Rattus norvegicus Sdhaf3 – Succinate dehydrogenase assembly factor 3, mitochondrial [Q6TUF2]

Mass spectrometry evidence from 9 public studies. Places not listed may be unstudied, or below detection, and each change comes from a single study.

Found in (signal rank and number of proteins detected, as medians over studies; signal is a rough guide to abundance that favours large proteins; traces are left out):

- kidney tubules: #2400 of 5900 (1 study)
- heart left ventricle: #2000 of 3400 (1 study)
- left ventricle: #2800 of 5400 (1 study)
- glomerulus: #3200 of 6200 (1 study)
- kidney: #3600 of 7600 (2 studies, 2800 to 4500)
- right ventricle: #3300 of 5300 (1 study)
- heart: #3200 of 4600 (5 studies, 910 to 4100)

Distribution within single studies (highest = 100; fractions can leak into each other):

- left ventricle 100, right ventricle 63, left atrium 31, right atrium 26

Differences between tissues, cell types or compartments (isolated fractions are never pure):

- heart tissue of rats; left atrium vs left ventricle: 3.2× lower (n=3)